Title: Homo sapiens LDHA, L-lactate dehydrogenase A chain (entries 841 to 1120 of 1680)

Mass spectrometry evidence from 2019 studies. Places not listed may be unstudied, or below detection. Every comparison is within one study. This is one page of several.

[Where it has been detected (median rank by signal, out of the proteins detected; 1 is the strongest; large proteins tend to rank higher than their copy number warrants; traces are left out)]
occipital artery | #270 of 4200 (1 study)
cardiac organoids | #310 of 5200 (2 studies, 150 to 460)
articular cartilage | #110 of 630 (3 studies, 53 to 240)
testis | #270 of 3900 (2 studies, 260 to 280)
sural nerve | #130 of 920 (1 study)
vestibular schwannoma | #100 of 530 (1 study)
semen | #160 of 1300 (2 studies, 120 to 190)
pancreatic islets | #300 of 4700 (3 studies, 170 to 400)
amniotic fluid cells | #180 of 1800 (3 studies, 54 to 280)
blood | #140 of 950 (3 studies, 130 to 270)
dermis | #210 of 2300 (3 studies, 130 to 220)
spleen | #260 of 3200 (1 study)
mitral valve | #200 of 1900 (2 studies, 150 to 250)
trigeminal ganglion | #220 of 2300 (1 study)
articular cartilage middle zone | #49 of 110 (1 study)
pheochromocytoma cells | #280 of 3600 (1 study)
temporal artery | #310 of 4200 (1 study)
articular cartilage deep zone | #48 of 99 (1 study)
RT-112 cells | #250 of 2600 (2 studies, 120 to 390)
craniopharyngioma | #300 of 3600 (1 study)
dental pulp | #150 of 870 (1 study)
breast lobules | #150 of 900 (1 study)
OV231 cells | #430 of 7200 (1 study)
neural progenitor cells | #390 of 5700 (5 studies, 180 to 670)
air-liquid interface bronchial epithelial cultures (Homo sapiens with Rhinovirus C) | #220 of 1900 (1 study)
stem cell-derived cerebral organoids | #390 of 5600 (1 study)
pancreatic β-like cell spheroids | #260 of 2400 (1 study)
medulla-derived Silk-Ovarioids | #130 of 580 (1 study)
mammary gland | #170 of 950 (1 study)
vertebral bone marrow | #150 of 760 (1 study)
interventricular septum | #400 of 5400 (1 study)
red blood cells | #120 of 480 (8 studies, middle half 100 to 140)
vertebral bone | #110 of 360 (1 study)
astrocytes (Homo sapiens with Human immunodeficiency virus 1 with Severe acute respiratory syndrome coronavirus 2) | #430 of 5600 (1 study)
2-cell embryo | #450 of 6100 (1 study)
placental villi | #330 of 3200 (1 study)
differentiated neurons | #330 of 3200 (1 study)
annulus fibrosus | #59 of 100 (1 study)
bronchoalveolar lavage fluid | #250 of 1800 (5 studies, 180 to 400)
reticulocytes | #200 of 1200 (1 study)
small airway | #310 of 2600 (1 study)
left atrial appendage | #280 of 2200 (1 study)
N/TERT-1 keratinocytes | #500 of 6900 (1 study)
HBLAK cells | #300 of 2400 (1 study)
germinal vesicle oocytes | #490 of 6000 (1 study)
fibroblasts (Homo sapiens with Human betaherpesvirus 5) | #530 of 6900 (1 study)
gingival epithelial cells | #220 of 1100 (1 study)
HEK293T cells (Homo sapiens with Human immunodeficiency virus 2) | #180 of 820 (1 study)
lens capsule | #170 of 680 (2 studies, 110 to 230)
articular cartilage superficial zone | #72 of 120 (1 study)
cerebral thrombus | #150 of 530 (1 study)
NT2-D1 cells | #460 of 4800 (1 study)
neural stem cells | #620 of 8400 (2 studies, 460 to 770)
peritoneum | #120 of 320 (1 study)
stem cell-derived islets | #470 of 4700 (1 study)
buccal epithelial cells | #150 of 440 (1 study)
iPSC-derived cardioids | #470 of 4600 (1 study)
infected red blood cells (Plasmodium falciparum with Homo sapiens) | #300 of 1900 (1 study)
uterosacral ligament | #210 of 870 (1 study)
kidney stone | #140 of 400 (1 study)
exhaled breath condensate (Homo sapiens with Mycobacterium tuberculosis) | #120 of 240 (1 study)
iPSC-derived podocytes | #440 of 3400 (1 study)
cortex-derived Silk-Ovarioids | #190 of 580 (1 study)
HEK293T cells (Homo sapiens with Human immunodeficiency virus 1) | #220 of 800 (1 study)
synovial fluid | #160 of 400 (2 studies, 130 to 190)
follicular fluid | #200 of 590 (2 studies, 130 to 270)
bronchoalveolar lavage fluid (Homo sapiens with Severe acute respiratory syndrome coronavirus 2) | #220 of 720 (1 study)
K029A cells | #680 of 6600 (1 study)
B cells | #460 of 2900 (3 studies, 69 to 840)
vagina (microbial community with Homo sapiens) | #200 of 520 (1 study)
bone marrow reticulocytes | #380 of 1700 (1 study)
vitreous humor | #220 of 560 (3 studies, 170 to 360)
lung fibroblasts on scaffold | #180 of 390 (1 study)
NT2 cells | #720 of 6100 (2 studies, 81 to 1400)
embryoid bodies | #790 of 7200 (1 study)
iPSC-derived cortical neurons | #690 of 5500 (2 studies, 130 to 1300)
brain capillary | #190 of 390 (1 study)
SK-N-BE(2) cells | #790 of 6600 (2 studies, 130 to 1500)
urine | #420 of 1700 (8 studies, middle half 340 to 630)
intestine | #500 of 2400 (2 studies, 100 to 890)
hair shaft | #220 of 440 (2 studies, 210 to 220)
chorionic villi | #360 of 1100 (2 studies, 220 to 500)
brain parenchyma | #260 of 570 (1 study)
aqueous humor | #290 of 740 (6 studies, 82 to 430)
cerebral arteries | #220 of 430 (1 study)
cortical neurons | #500 of 2200 (1 study)
midbrain organoids | #720 of 4400 (2 studies, 130 to 1300)
kidney perfusate | #200 of 310 (1 study)
cerebrospinal fluid | #340 of 860 (21 studies, middle half 290 to 400)
skeletal muscle interstitial fluid | #230 of 380 (1 study)
iPSC-derived astrocytes (Homo sapiens with JC polyomavirus) | #1000 of 7600 (1 study)
blood serum | #260 of 460 (5 studies, 240 to 390)
lung airway cells | #460 of 1500 (1 study)
coronary artery | #360 of 880 (1 study)
induced hepatocytes | #980 of 5900 (1 study)
LGG275 astrocytoma cells | #940 of 5300 (1 study)
blood plasma | #310 of 570 (13 studies, middle half 260 to 340)
iPSC-derived dopaminergic neurons | #1200 of 8800 (1 study)
breast milk | #290 of 460 (1 study)
dental plaque (microbial community with Homo sapiens) | #680 of 2500 (1 study)
hippocampal graft (Homo sapiens with Mus musculus) | #1200 of 7600 (1 study)
brainstem organoids | #780 of 3000 (1 study)
pluripotent stem cell-derived neurons | #920 of 4100 (1 study)
feces (microbial community with Homo sapiens) | #650 of 1600 (1 study)
iPSC-derived neuronal cells | #1700 of 7600 (1 study)
SK-N-BE(2) cells (Homo sapiens with Human alphaherpesvirus 3) | #1500 of 5600 (1 study)
entorhinal cortex | #1400 of 4800 (1 study)
neural stem cell spheroids | #1400 of 2600 (1 study)
oocytes | #1200 of 1900 (1 study)
CA1 region of hippocampus | #2200 of 5300 (1 study)
BE(2)-C cells | #2600 of 7400 (1 study)
U251 cells | #2500 of 6600 (2 studies, 2100 to 2900)
municipal wastewater influent (microbial community with Homo sapiens) | #6300 of 9000 (1 study)

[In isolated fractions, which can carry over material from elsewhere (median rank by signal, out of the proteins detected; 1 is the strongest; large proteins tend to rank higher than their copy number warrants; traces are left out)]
LNCaP cells, extracellular vesicles | #3 of 3800 (1 study)
HT-1197 cells, amyloid fraction | #2 of 1500 (1 study)
RT4 cells, amyloid fraction | #2 of 1300 (1 study)
HaCaT cells, culture medium | #2 of 1100 (3 studies, 1 to 85)
MDA-MB-231 cells, cytosol | #9 of 4200 (1 study)
retina, lysis buffer extract | #10 of 4400 (1 study)
LoVo cells, culture medium | #7 of 2100 (1 study)
A549 cells, culture medium | #8 of 2900 (2 studies, 4 to 13)
BEAS-2B cells, cytoplasm | #14 of 3800 (1 study)
3D bone model, culture medium | #11 of 2300 (1 study)
engineered vascular tissue, soluble extract | #21 of 8100 (1 study)
HEK293F cells, cytoplasm | #18 of 5700 (1 study)
HCT116 cells, culture medium | #12 of 2400 (2 studies, 8 to 16)
MIA PaCa-2 cells, soluble fraction | #11 of 2000 (1 study)
P493-6 cells, membranes | #13 of 2700 (1 study)
LS1034 cells, culture medium | #19 of 5700 (1 study)
COLO 205 cells, culture medium | #12 of 2200 (1 study)
A549 cells, cytosol (Homo sapiens with Influenza A virus) | #4 of 240 (1 study)
MDA-MB-231 cells, culture medium | #12 of 2000 (3 studies, 2 to 32)
SW480 cells, culture medium | #16 of 3700 (2 studies, 13 to 20)
RKO cells, culture medium | #13 of 2200 (1 study)
Caco-2 cells, culture medium | #14 of 2100 (2 studies, 11 to 16)
retina, RIPA buffer extract | #20 of 4600 (1 study)
C-33 A cells, cytoplasm | #16 of 2300 (1 study)
pancreatic ductal adenocarcinoma cells, secretome | #19 of 3100 (1 study)
A549 cells, cytosol | #5 of 210 (1 study)
HT-29 cells, culture medium | #17 of 2200 (1 study)
fibroblasts, mitochondria-enriched membranes | #21 of 3100 (1 study)
apoptotic bodies, extracellular vesicles | #18 of 2200 (1 study)
lung cancer cell lines, culture medium | #25 of 4100 (1 study)
HS-5 cells, culture medium | #17 of 1900 (1 study)
HEK293F cells, cytosol | #21 of 2900 (1 study)
T128 cells, cell surface | #21 of 2800 (1 study)
foreskin fibroblasts, cytoplasm | #31 of 5900 (1 study)
pancreatic cancer cells, culture medium | #15 of 1300 (1 study)
glioblastoma cells, culture medium | #20 of 2300 (2 studies, 16 to 24)
BLaER1 cells, chromatin | #29 of 4800 (1 study)
T98G cells, culture medium | #9 of 450 (1 study)
mesenchymal stromal cells, extracellular vesicles | #20 of 2200 (1 study)
U937 cells, culture medium | #20 of 2100 (1 study)
LN-18 cells, culture medium | #10 of 510 (1 study)
SW480 cells, extracellular vesicles | #18 of 1600 (2 studies, 13 to 23)
fibroblasts, cytosol | #36 of 6100 (1 study)
brain microvascular endothelial cells, culture medium | #19 of 1700 (1 study)
fibroblasts, cytosol (Homo sapiens with Murine respirovirus) | #36 of 5900 (1 study)
MDA-MB-231 cells, membranes | #31 of 4300 (1 study)
DiFi cells, supermeres | #16 of 1100 (2 studies, 6 to 26)
neuroblastoma tumoroids, culture medium | #17 of 1200 (1 study)
Ewing sarcoma xenograft tumors, plasma membrane (Homo sapiens with Mus musculus) | #21 of 1800 (1 study)
HT-29 cells, extracellular vesicles | #24 of 2300 (1 study)
prostate cancer cells, culture medium | #30 of 3600 (2 studies, 10 to 50)
HEK293 cells, soluble fraction | #33 of 4300 (1 study)
SU-DHL-5 cells, chromatin | #30 of 3400 (1 study)
induced pluripotent stem cells, culture medium | #21 of 1600 (1 study)
colorectal cancer cell lines, culture medium | #34 of 4100 (1 study)
HEK293 cells, cytosol | #25 of 2200 (2 studies, 18 to 32)
hTERT-RPE1 cells, culture medium | #13 of 540 (1 study)
PC-3 cells, extracellular vesicles | #18 of 1000 (3 studies, 10 to 35)
HUVEC, culture medium | #32 of 3100 (1 study)
myotubes, culture medium | #29 of 2500 (1 study)
THP-1 cells, culture medium | #26 of 2000 (1 study)
A431 cells, culture medium | #20 of 1100 (1 study)
endothelial cell-pericyte junctions, cell-cell junctions | #15 of 630 (1 study)
LoVo cells, extracellular vesicles | #27 of 2000 (1 study)
Huh7 cells, culture medium | #23 of 1400 (1 study)
pancreatic cancer stem cells, culture medium | #23 of 1400 (1 study)
U2OS cells, mitochondria-enriched membranes | #39 of 3900 (1 study)
MDA-MB-231 cells, sheddome supernatant | #31 of 2100 (1 study)
pancreatic stellate cells, culture medium | #33 of 2100 (1 study)
tumoroids, culture medium | #20 of 760 (1 study)
adipocytes, culture medium | #29 of 1600 (1 study)
intestinal organoids, culture medium | #7 of 92 (1 study)
H1650 cells, culture medium | #20 of 730 (1 study)
dermal fibroblasts, culture medium | #30 of 1500 (2 studies, 9 to 51)
breast cancer cell lines, culture medium | #30 of 1500 (1 study)
HCT116 cells, cytoplasm | #43 of 3000 (2 studies, 19 to 67)
HBEC3-KT cells, culture medium | #17 of 460 (1 study)
HPDE H6c7 cells, culture medium | #18 of 510 (1 study)
BJ fibroblasts, protein aggregates | #31 of 1500 (1 study)
PLB-985 cells, extracellular vesicles | #32 of 1500 (1 study)
MCF-7 cells, culture medium | #20 of 580 (1 study)
HD-MB03 cells, nucleus | #39 of 2200 (1 study)
DOK cells, migrasomes | #41 of 2300 (1 study)
PLB-985 cells, extracellular vesicles (Homo sapiens with Aspergillus fumigatus) | #34 of 1500 (1 study)
H522 cells, culture medium | #31 of 1300 (1 study)
HEK293T cells, FUS droplets | #43 of 2400 (1 study)
ASC52telo cells, extracellular vesicles | #54 of 3700 (1 study)
WI-26 fibroblasts, culture medium | #41 of 2000 (1 study)
16HBE14o- cells, extracellular vesicles | #27 of 830 (1 study)
IMR-90 cells, soluble fraction | #79 of 7100 (1 study)
lung, soluble fraction | #46 of 2300 (1 study)
HEK293 cells, culture medium | #49 of 2500 (1 study)
IGR37 cells, insoluble secretome fraction | #20 of 420 (1 study)
COLO 205 cells, extracellular vesicles | #46 of 2100 (1 study)
C91/PL cells, virions (Homo sapiens with Human T-lymphotropic virus 1) | #46 of 2100 (1 study)
HepG2 cells, culture medium | #34 of 1100 (1 study)
dental pulp stem cells, culture medium | #49 of 2300 (1 study)
LAPC-4 cells, extracellular vesicles | #78 of 5600 (1 study)
dermal fibroblasts, microfibrils | #17 of 270 (1 study)
vascular smooth muscle cells, extracellular vesicles | #50 of 2300 (2 studies, 12 to 89)
stem cells from human exfoliated deciduous teeth, culture medium | #49 of 2100 (1 study)
breast cancer bone metastatic cells, Dact1 condensates | #35 of 1100 (1 study)
DiFi cells, extracellular nanoparticles | #39 of 1300 (1 study)
MEG-01 cells, secretome | #53 of 2300 (1 study)
fetal cortex cerebroids, cellular CHAPS-soluble fraction | #57 of 2700 (1 study)
mesenchymal progenitors, culture medium | #15 of 190 (1 study)
OMM2.5 cells, extracellular vesicles | #44 of 1600 (1 study)
HBEC34-KT cells, culture medium | #41 of 1400 (1 study)
cerebral organoids, culture medium | #10 of 79 (1 study)
bronchial epithelial cells, mucus | #71 of 4000 (1 study)
adipose-derived mesenchymal stromal cells, culture medium | #34 of 870 (4 studies, 19 to 70)
MHCCLM3 cells, extracellular vesicles | #44 of 1500 (1 study)
hippocampus, lysis buffer extract | #76 of 4300 (1 study)
blood, depleted of abundant proteins | #31 of 710 (1 study)
trophectoderm stem cells, extracellular vesicles | #56 of 2300 (1 study)
frontal cortex, aggregate-depleted supernatant | #47 of 1500 (1 study)
substantia nigra, neuromelanin granules | #51 of 1800 (1 study)
pancreatic cancer cell lines, culture medium | #66 of 2900 (2 studies, 46 to 86)
Caco-2 cells, extracellular vesicles | #50 of 1700 (1 study)
nasal epithelial cells, mucus | #78 of 4000 (1 study)
spinal microtissues, culture medium | #36 of 830 (1 study)
MOLM-14 cells, extracellular vesicles | #68 of 2800 (1 study)
K562 cells, NP-40-soluble fraction | #94 of 5400 (1 study)
NCI-H2081 cells, culture medium | #50 of 1400 (1 study)
liver, RIPA-soluble fraction | #63 of 2200 (1 study)
liver, S9 fraction | #39 of 850 (1 study)
H2228 cells, culture medium | #49 of 1300 (1 study)
neutrophils, cytosol | #42 of 980 (2 studies, 32 to 53)
virions (Human betaherpesvirus 5 with Homo sapiens) | #66 of 2300 (2 studies, 40 to 92)
A549 cells, early endosomes (Homo sapiens with Influenza A virus) | #120 of 7400 (1 study)
HUVEC, extracellular matrix deposit | #57 of 1700 (1 study)
prefrontal cortex, large extracellular vesicles | #45 of 1100 (1 study)
PANC-1 cells, extracellular vesicles | #70 of 2500 (1 study)
activated naive B cells, cytoplasm | #33 of 560 (1 study)
H1975 cells, culture medium | #42 of 920 (2 studies, 26 to 59)
amniotic epithelial cells, culture medium | #42 of 890 (1 study)
16HBE14o- cells, microvesicles (Homo sapiens with Mycobacteroides abscessus) | #95 of 4500 (1 study)
BT-549 cells, extracellular vesicles | #15 of 110 (1 study)
MIA PaCa-2 cells, culture medium | #72 of 2500 (3 studies, 70 to 240)
bone marrow mesenchymal stromal cells, culture medium | #48 of 1100 (2 studies, 20 to 76)
induced pluripotent stem cells, mitochondria-enriched membranes | #83 of 3300 (1 study)
endometrial stromal cells, culture medium | #36 of 620 (1 study)
brain, total lysate | #48 of 1100 (1 study)
bone marrow mesenchymal stem cells, culture medium | #40 of 760 (2 studies, 23 to 58)
cancer-associated fibroblasts, culture medium | #94 of 4100 (1 study)
HCC4006 cells, culture medium | #43 of 850 (1 study)
bronchial epithelial cells, apical secretome | #34 of 500 (1 study)
MDA-MB-231 cells, exosomes | #35 of 530 (1 study)
U2OS cells, nucleus | #84 of 3100 (1 study)
ARPE-19 cells, extracellular vesicles | #63 of 1700 (1 study)
glioblastoma cells, mitochondria-associated membranes | #130 of 7500 (1 study)
keratinocytes, culture medium | #57 of 1400 (2 studies, 29 to 85)
3D airway model, culture medium | #12 of 61 (1 study)
NBL-S cells, plasma membrane | #110 of 4800 (1 study)
MCF10A cells, extracellular vesicles | #44 of 820 (4 studies, 10 to 120)
fibroblasts, virions (human cytomegalovirus with Homo sapiens) | #31 of 400 (1 study)
MDA-MB-231 cells, extracellular vesicles | #54 of 1200 (9 studies, middle half 20 to 84)
MCF-7 cells, extracellular vesicles | #60 of 1500 (6 studies, 8 to 200)
SW1573 cells, culture medium | #50 of 970 (1 study)
pancreatic cells, culture medium | #31 of 370 (1 study)
HEK293T cells, culture medium | #64 of 1600 (1 study)
brain microvascular endothelial cells, extracellular vesicles (Homo sapiens with Escherichia coli) | #57 of 1200 (1 study)
A549 cells, late endosomes (Homo sapiens with Influenza A virus) | #140 of 7200 (1 study)
BxPC-3 cells, extracellular vesicles | #100 of 3600 (2 studies, 83 to 120)
Brodmann area 39 cortex, sarkosyl-insoluble fraction | #59 of 1200 (1 study)
neuroblastoma xenograft, plasma membrane | #110 of 4300 (1 study)
THP-1 macrophages, culture medium | #59 of 1200 (3 studies, 33 to 83)